# OFUT29 – O-fucosyltransferase 29 in Arabidopsis thaliana

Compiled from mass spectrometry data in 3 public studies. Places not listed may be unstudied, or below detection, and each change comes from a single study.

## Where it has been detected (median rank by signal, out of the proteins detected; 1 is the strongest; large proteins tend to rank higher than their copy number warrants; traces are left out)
seed  rank 4500 of 7800 (1 study)

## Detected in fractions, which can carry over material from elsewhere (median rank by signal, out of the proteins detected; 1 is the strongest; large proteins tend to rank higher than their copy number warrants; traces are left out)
seed, monosomes  rank 1600 of 6300 (1 study)

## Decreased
imbibed (48 h) vs after-ripened seeds, monosomal fraction — seeds of Arabidopsis thaliana accession Col-0 — 14× (n=3)
imbibed (48 h) vs after-ripened seeds, monosomal fraction — seeds of Arabidopsis thaliana accession Cvi-0 — 4.3× (n=3)

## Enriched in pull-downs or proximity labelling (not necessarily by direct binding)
TurboID-ROP6 pull-down vs TurboID-YFP alone, both mock-treated — streptavidin pull-downs from 7-day-old Arabidopsis thaliana seedlings expressing TurboID-Venus-ROP6 vs streptavidin pull-downs from 7-day-old Arabidopsis thaliana seedlings expressing TurboID-YFP — 4.3× (n=3)
TurboID-ROP6 pull-down vs TurboID-YFP alone, both IAA-treated — streptavidin pull-downs from 7-day-old Arabidopsis thaliana seedlings expressing TurboID-Venus-ROP6 vs streptavidin pull-downs from 7-day-old Arabidopsis thaliana seedlings expressing TurboID-YFP — 14× (n=3)